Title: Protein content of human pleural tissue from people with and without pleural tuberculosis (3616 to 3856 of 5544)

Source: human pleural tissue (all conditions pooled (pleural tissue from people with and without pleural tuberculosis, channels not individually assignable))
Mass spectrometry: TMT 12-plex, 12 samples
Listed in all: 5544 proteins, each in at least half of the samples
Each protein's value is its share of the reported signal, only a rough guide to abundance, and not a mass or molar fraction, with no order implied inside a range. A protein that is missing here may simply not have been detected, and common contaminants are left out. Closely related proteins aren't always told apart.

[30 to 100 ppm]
Putative protein-lysine deacylase ABHD14B (ABHD14B) [Q96IU4]; 3-ketoacyl-CoA thiolase, peroxisomal (ACAA1) [P09110]; Arf-GAP with coiled-coil, ANK repeat and PH domain-containing protein 1 (ACAP1) [Q15027]; ADP-dependent glucokinase (ADPGK) [Q9BRR6]; Proteasomal ubiquitin receptor ADRM1 (ADRM1) [Q16186]; Protein argonaute-3 (AGO3) [Q9H9G7]; AP-2 complex subunit sigma (AP2S1) [P53680]; Apolipoprotein C-IV (APOC4) [P55056]; ADP-ribosylation factor-related protein 1 (ARFRP1) [Q13795]; Rho guanine nucleotide exchange factor 40 (ARHGEF40) [Q8TER5]; Cysteine protease ATG4C (ATG4C) [Q96DT6]; BRISC and BRCA1-A complex member 2 (BABAM2) [Q9NXR7]; Barrier-to-autointegration factor (BANF1) [O75531]; 2-oxoisovalerate dehydrogenase subunit alpha, mitochondrial (BCKDHA) [P12694]; 3'(2'),5'-bisphosphate nucleotidase 1 (BPNT1) [O95861]; Serine/threonine-protein kinase B-raf (BRAF) [P15056]; Glycoprotein-N-acetylgalactosamine 3-beta-galactosyltransferase 1 (C1GALT1) [Q9NS00]; Adenylyl cyclase-associated protein 2 (CAP2) [P40123]; Caspase-3 (CASP3) [P42574]; Coiled-coil domain-containing protein 90B, mitochondrial (CCDC90B) [Q9GZT6]; Coiled-coil domain-containing protein 91 (CCDC91) [Q7Z6B0]; Cerebral cavernous malformations 2 protein (CCM2) [Q9BSQ5]; Scavenger receptor cysteine-rich type 1 protein M160 (CD163L1) [Q9NR16].
CD180 antigen (CD180) [Q99467]; Platelet glycoprotein 4 (CD36) [P16671]; T-cell surface glycoprotein CD4 (CD4) [P01730]; Cyclin-dependent kinase 6 (CDK6) [Q00534]; Phosphatidate cytidylyltransferase 2 (CDS2) [O95674]; Centrosome-associated protein CEP250 (CEP250) [Q9BV73]; Rab proteins geranylgeranyltransferase component A 1 (CHM) [P24386]; Cytosolic iron-sulfur assembly component 2A (CIAO2A) [Q9H5X1]; Cold-inducible RNA-binding protein (CIRBP) [Q14011]; CDGSH iron-sulfur domain-containing protein 3, mitochondrial (CISD3) [P0C7P0]; Galectin-10 (CLC) [Q05315]; Clustered mitochondria protein homolog (CLUH) [O75153]; Consortin (CNST) [Q6PJW8]; Cytochrome c oxidase assembly factor 3 homolog, mitochondrial (COA3) [Q9Y2R0]; COMM domain-containing protein 7 (COMMD7) [Q86VX2]; Carboxypeptidase E (CPE) [P16870]; Probable serine carboxypeptidase CPVL (CPVL) [Q9H3G5]; Cysteine-rich secretory protein 3 (CRISP3) [P54108]; C-X-C motif chemokine 10 (CXCL10) [P02778]; Disheveled-associated activator of morphogenesis 1 (DAAM1) [Q9Y4D1]; DAZ-associated protein 1 (DAZAP1) [Q96EP5]; Probable ATP-dependent RNA helicase DDX52 (DDX52) [Q9Y2R4]; Probable ATP-dependent RNA helicase DDX56 (DDX56) [Q9NY93].
DENN domain-containing protein 1A (DENND1A) [Q8TEH3]; DNA fragmentation factor subunit alpha (DFFA) [O00273]; Pre-mRNA-splicing factor ATP-dependent RNA helicase DHX16 (DHX16) [O60231]; Pre-mRNA-splicing factor ATP-dependent RNA helicase PRP16 (DHX38) [Q92620]; Disks large homolog 1 (DLG1) [Q12959]; DnaJ homolog subfamily A member 3, mitochondrial (DNAJA3) [Q96EY1]; DnaJ homolog subfamily C member 11 (DNAJC11) [Q9NVH1]; Deoxyribonuclease-2-alpha (DNASE2) [O00115]; Zinc finger protein ubi-d4 (DPF2) [Q92785]; Segment polarity protein dishevelled homolog DVL-3 (DVL3) [Q92997]; Enoyl-CoA delta isomerase 1, mitochondrial (ECI1) [P42126]; Enoyl-CoA delta isomerase 2 (ECI2) [O75521]; Histone-lysine N-methyltransferase EHMT1 (EHMT1) [Q9H9B1]; Eukaryotic translation initiation factor 3 subunit M (EIF3M) [Q7L2H7]; Zinc phosphodiesterase ELAC protein 2 (ELAC2) [Q9BQ52]; Endosome/lysosome-associated apoptosis and autophagy regulator family member 2 (ELAPOR2) [A8MWY0]; Ribosomal RNA small subunit methyltransferase NEP1 (EMG1) [Q92979]; Mammalian ependymin-related protein 1 (EPDR1) [Q9UM22]; Exosome complex component RRP4 (EXOSC2) [Q13868]; FAS-associated factor 1 (FAF1) [Q9UNN5]; Oxaloacetate tautomerase FAHD1, mitochondrial (FAHD1) [Q6P587]; Protein FAM136A (FAM136A) [Q96C01]; FHF complex subunit HOOK interacting protein 2A (FHIP2A) [Q5W0V3].
Peptidyl-prolyl cis-trans isomerase FKBP8 (FKBP8) [Q14318]; Fibromodulin (FMOD) [Q06828]; Protein farnesyltransferase subunit beta (FNTB) [P49356]; FAD-dependent oxidoreductase domain-containing protein 1 (FOXRED1) [Q96CU9]; FERM domain-containing protein 8 (FRMD8) [Q9BZ67]; RNA-binding protein FXR2 (FXR2) [P51116]; Polypeptide N-acetylgalactosaminyltransferase 5 (GALNT5) [Q7Z7M9]; Transcriptional repressor p66-alpha (GATAD2A) [Q86YP4]; Vitamin K-dependent gamma-carboxylase (GGCX) [P38435]; Guanine nucleotide-binding protein G(I)/G(S)/G(O) subunit gamma-2 (GNG2) [P59768]; Golgin subfamily A member 1 (GOLGA1) [Q92805]; Transcription initiation factor IIA subunit 2 (GTF2A2) [P52657]; Granzyme K (GZMK) [P49863]; Very-long-chain (3R)-3-hydroxyacyl-CoA dehydratase 3 (HACD3) [Q9P035]; Hemoglobin subunit zeta (HBZ) [P02008]; Histone deacetylase 3 (HDAC3) [O15379]; HEAT repeat-containing protein 3 (HEATR3) [Q7Z4Q2]; HLA class II histocompatibility antigen, DM beta chain (HLA-DMB) [P28068]; High mobility group protein B3 (HMGB3) [O15347]; Hydroxymethylglutaryl-CoA synthase, cytoplasmic (HMGCS1) [Q01581]; BLOC-2 complex member HPS5 (HPS5) [Q9UPZ3]; BLOC-2 complex member HPS6 (HPS6) [Q86YV9]; Heat shock protein beta-8 (HSPB8) [Q9UJY1].
Immunoglobulin heavy constant delta (IGHD) [P01880]; Immunoglobulin lambda variable 4-69 (IGLV4-69) [A0A075B6H9]; Immunoglobulin superfamily member 6 (IGSF6) [O95976]; Inositol polyphosphate-4-phosphatase type I A (INPP4A) [Q96PE3]; Interferon regulatory factor 9 (IRF9) [Q00978]; Kynurenine 3-monooxygenase (KMO) [O15229]; Leucine--tRNA ligase, mitochondrial (LARS2) [Q15031]; DNA ligase 3 (LIG3) [P49916]; VIP36-like protein (LMAN2L) [Q9H0V9]; Leucine-rich repeat and calponin homology domain-containing protein 4 (LRCH4) [O75427]; Latent-transforming growth factor beta-binding protein 4 (LTBP4) [Q8N2S1]; Melanoma-associated antigen D1 (MAGED1) [Q9Y5V3]; Methylcrotonoyl-CoA carboxylase subunit alpha, mitochondrial (MCCC1) [Q96RQ3]; Protein MEMO1 (MEMO1) [Q9Y316]; 7SK snRNA methylphosphate capping enzyme (MEPCE) [Q7L2J0]; Lysosomal dipeptide transporter MFSD1 (MFSD1) [Q9H3U5]; Major facilitator superfamily domain-containing protein 10 (MFSD10) [Q14728]; Microsomal glutathione S-transferase 1 (MGST1) [P10620]; GATOR2 complex protein MIOS (MIOS) [Q9NXC5]; MOB kinase activator 3A (MOB3A) [Q96BX8]; 3-mercaptopyruvate sulfurtransferase (MPST) [P25325]; Large ribosomal subunit protein uL3m (MRPL3) [P09001]; Large ribosomal subunit protein mL37 (MRPL37) [Q9BZE1].
Small ribosomal subunit protein bS1m (MRPS28) [Q9Y2Q9]; Methylenetetrahydrofolate reductase (NADPH) (MTHFR) [P42898]; Methenyltetrahydrofolate synthase domain-containing protein (MTHFSD) [Q2M296]; Translation initiation factor IF-2, mitochondrial (MTIF2) [P46199]; Phosphatidylinositol-3-phosphate phosphatase MTMR1 (MTMR1) [Q13613]; Phosphatidylinositol-3,5-bisphosphate 3-phosphatase MTMR2 (MTMR2) [Q13614]; Myosin light chain 1/3, skeletal muscle isoform (MYL1) [P05976]; N-alpha-acetyltransferase 50 (NAA50) [Q9GZZ1]; NEDD8-activating enzyme E1 regulatory subunit (NAE1) [Q13564]; Nuclear cap-binding protein subunit 3 (NCBP3) [Q53F19]; Nuclear receptor corepressor 1 (NCOR1) [O75376]; Protein NDRG2 (NDRG2) [Q9UN36]; NADH dehydrogenase [ubiquinone] 1 alpha subcomplex subunit 7 (NDUFA7) [O95182]; NADH dehydrogenase [ubiquinone] 1 beta subcomplex subunit 5, mitochondrial (NDUFB5) [O43674]; NADH dehydrogenase [ubiquinone] iron-sulfur protein 4, mitochondrial (NDUFS4) [O43181]; Nuclear factor of activated T-cells, cytoplasmic 2 (NFATC2) [Q13469]; NF-X1-type zinc finger protein NFXL1 (NFXL1) [Q6ZNB6]; Polynucleotide 5'-hydroxyl-kinase NOL9 (NOL9) [Q5SY16]; Neurogenic locus notch homolog protein 2 (NOTCH2) [Q04721]; Nuclear receptor-binding protein (NRBP1) [Q9UHY1]; Protein FAN (NSMAF) [Q92636]; Nuclear speckle splicing regulatory protein 1 (NSRP1) [Q9H0G5]; 5'-nucleotidase domain-containing protein 1 (NT5DC1) [Q5TFE4].
Protein N-terminal asparagine amidohydrolase (NTAN1) [Q96AB6]; Bis(5'-nucleosyl)-tetraphosphatase [asymmetrical] (NUDT2) [P50583]; Cleavage and polyadenylation specificity factor subunit 5 (NUDT21) [O43809]; Nuclear pore glycoprotein p62 (NUP62) [P37198]; Out at first protein homolog (OAF) [Q86UD1]; Prefoldin subunit 5 (PFDN5) [Q99471]; Phosphoglycerate kinase 2 (PGK2) [P07205]; Tissue-type plasminogen activator (PLAT) [P00750]; Urokinase plasminogen activator surface receptor (PLAUR) [Q03405]; GDP-fucose protein O-fucosyltransferase 2 (POFUT2) [Q9Y2G5]; Protein O-glucosyltransferase 1 (POGLUT1) [Q8NBL1]; DNA-directed RNA polymerase II subunit RPB4 (POLR2D) [O15514]; Ribonucleases P/MRP protein subunit POP1 (POP1) [Q99575]; Suppressor of SWI4 1 homolog (PPAN) [Q9NQ55]; Serine/threonine-protein phosphatase 2B catalytic subunit gamma isoform (PPP3CC) [P48454]; Polyglutamine-binding protein 1 (PQBP1) [O60828]; cAMP-dependent protein kinase type II-beta regulatory subunit (PRKAR2B) [P31323]; Protein PRRC2A (PRRC2A) [P48634]; Peroxiredoxin-like 2A (PRXL2A) [Q9BRX8]; Tyrosine-protein phosphatase non-receptor type 7 (PTPN7) [P35236]; Ras-related protein Rab-22A (RAB22A) [Q9UL26]; Ras-related protein Rab-23 (RAB23) [Q9ULC3]; Guanine nucleotide exchange factor for Rab-3A (RAB3IL1) [Q8TBN0].
Ras-related protein Rab-5A (RAB5A) [P20339]; Ras-related C3 botulinum toxin substrate 2 (RAC2) [P15153]; RNA-binding protein 7 (RBM7) [Q9Y580]; Reticulocalbin-2 (RCN2) [Q14257]; Retinol dehydrogenase 14 (RDH14) [Q9HBH5]; Mitochondrial Rho GTPase 1 (RHOT1) [Q8IXI2]; Rapamycin-insensitive companion of mTOR (RICTOR) [Q6R327]; Ras and Rab interactor 2 (RIN2) [Q8WYP3]; Receptor-interacting serine/threonine-protein kinase 2 (RIPK2) [O43353]; Large ribosomal subunit protein eL37 (RPL37) [P61927]; Regulation of nuclear pre-mRNA domain-containing protein 2 (RPRD2) [Q5VT52]; RNA polymerase-associated protein RTF1 homolog (RTF1) [Q92541]; Runt-related transcription factor 2 (RUNX2) [Q13950]; Signal peptidase complex catalytic subunit SEC11C (SEC11C) [Q9BY50]; Protein sel-1 homolog 1 (SEL1L) [Q9UBV2]; Selenoprotein F (SELENOF) [O60613]; Septin-10 (SEPTIN10) [Q9P0V9]; Septin-4 (SEPTIN4) [O43236]; Serine incorporator 3 (SERINC3) [Q13530]; Histone-lysine N-methyltransferase SETDB1 (SETDB1) [Q15047]; Secreted frizzled-related protein 2 (SFRP2) [Q96HF1]; Serine hydroxymethyltransferase, cytosolic (SHMT1) [P34896]; Sedoheptulokinase (SHPK) [Q9UHJ6].
Long-chain fatty acid transport protein 3 (SLC27A3) [Q5K4L6]; Acetyl-coenzyme A transporter 1 (SLC33A1) [O00400]; Glucose-6-phosphate exchanger SLC37A2 (SLC37A2) [Q8TED4]; Choline transporter-like protein 1 (SLC44A1) [Q8WWI5]; Choline transporter-like protein 2 (SLC44A2) [Q8IWA5]; Anion exchange protein 2 (SLC4A2) [P04920]; SWI/SNF-related matrix-associated actin-dependent regulator of chromatin subfamily A member 1 (SMARCA1) [P28370]; U2 small nuclear ribonucleoprotein B'' (SNRPB2) [P08579]; Sorting nexin-13 (SNX13) [Q9Y5W8]; Sorting nexin-29 (SNX29) [Q8TEQ0]; Sterol O-acyltransferase 1 (SOAT1) [P35610]; Sortilin-related receptor (SORL1) [Q92673]; Signal peptidase complex subunit 3 (SPCS3) [P61009]; SPRY domain-containing protein 7 (SPRYD7) [Q5W111]; Serine/arginine-rich splicing factor 5 (SRSF5) [Q13243]; CMP-N-acetylneuraminate-beta-galactosamide-alpha-2,3-sialyltransferase 1 (ST3GAL1) [Q11201]; Cohesin subunit SA-1 (STAG1) [Q8WVM7]; Serine/threonine-protein kinase 38-like (STK38L) [Q9Y2H1]; Syntaxin-4 (STX4) [Q12846]; Sulfite oxidase, mitochondrial (SUOX) [P51687]; Transcription elongation factor SPT4 (SUPT4H1) [P63272]; Sushi domain-containing protein 2 (SUSD2) [Q9UGT4]; Synaptojanin-2-binding protein (SYNJ2BP) [P57105].
Tax1-binding protein 1 (TAX1BP1) [Q86VP1]; Tubulin-specific chaperone C (TBCC) [Q15814]; TATA box-binding protein-like 2 (TBPL2) [Q6SJ96]; Transcobalamin-2 (TCN2) [P20062]; Tudor domain-containing protein 7 (TDRD7) [Q8NHU6]; Tectonin beta-propeller repeat-containing protein 1 (TECPR1) [Q7Z6L1]; Tuftelin-interacting protein 11 (TFIP11) [Q9UBB9]; Mitochondrial import inner membrane translocase subunit Tim13 (TIMM13) [Q9Y5L4]; Mitochondrial import inner membrane translocase subunit TIM50 (TIMM50) [Q3ZCQ8]; Transmembrane emp24 domain-containing protein 1 (TMED1) [Q13445]; Voltage-gated monoatomic cation channel TMEM109 (TMEM109) [Q9BVC6]; Tropomodulin-2 (TMOD2) [Q9NZR1]; Tumor necrosis factor alpha-induced protein 8-like protein 3 (TNFAIP8L3) [Q5GJ75]; Tryptase beta-2 (TPSB2) [P20231]; Trafficking protein particle complex subunit 13 (TRAPPC13) [A5PLN9]; Trafficking protein particle complex subunit 3 (TRAPPC3) [O43617]; Tetratricopeptide repeat protein 17 (TTC17) [Q96AE7]; Tetratricopeptide repeat protein 39B (TTC39B) [Q5VTQ0]; Tetratricopeptide repeat protein 4 (TTC4) [O95801]; Twisted gastrulation protein homolog 1 (TWSG1) [Q9GZX9]; Thioredoxin domain-containing protein 17 (TXNDC17) [Q9BRA2]; Ubiquitin-conjugating enzyme E2 J1 (UBE2J1) [Q9Y385]; UBX domain-containing protein 7 (UBXN7) [O94888].
Ufm1-specific protease 2 (UFSP2) [Q9NUQ7]; Vesicle-associated membrane protein 5 (VAMP5) [O95183]; V-set and immunoglobulin domain-containing protein 4 (VSIG4) [Q9Y279]; von Willebrand factor A domain-containing protein 1 (VWA1) [Q6PCB0]; von Willebrand factor A domain-containing protein 8 (VWA8) [A3KMH1]; WD repeat-containing protein 36 (WDR36) [Q8NI36]; WD repeat domain phosphoinositide-interacting protein 2 (WIPI2) [Q9Y4P8]; DNA repair protein XRCC4 (XRCC4) [Q13426]; Zinc finger MIZ domain-containing protein 1 (ZMIZ1) [Q9ULJ6]; Zinc finger protein 22 (ZNF22) [P17026]; E3 ubiquitin-protein ligase ZNRF2 (ZNRF2) [Q8NHG8].